Caenorhabditis elegans sod-4, Extracellular superoxide dismutase [Cu-Zn]

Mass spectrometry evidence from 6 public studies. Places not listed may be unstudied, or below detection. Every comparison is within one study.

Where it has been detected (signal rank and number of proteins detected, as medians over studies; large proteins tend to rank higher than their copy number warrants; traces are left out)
whole body [rank 1600 of 2900 (2 studies, 710 to 2400)]
young adult [rank 3100 of 4900 (1 study)]

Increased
whole L1 larvae of Caenorhabditis elegans (wild type N2); UV-B (60 mJ/cm2, 6 h) vs mock treatment: 4.1x (n=5)
whole L1 larvae of Caenorhabditis elegans lin-52(n771) mutants; UV-B (60 mJ/cm2, 6 h) vs mock treatment: 3.1x (n=5)
whole adult Caenorhabditis elegans worms fed E. coli HT115; adult day 12 vs adult day 2, both control RNAi: 1.8x (n=5)

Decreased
whole daf-2(e1370) mutant Caenorhabditis elegans larvae; L3 larvae (exiting dauer) vs dauer larvae: quantified only in dauer (n=3)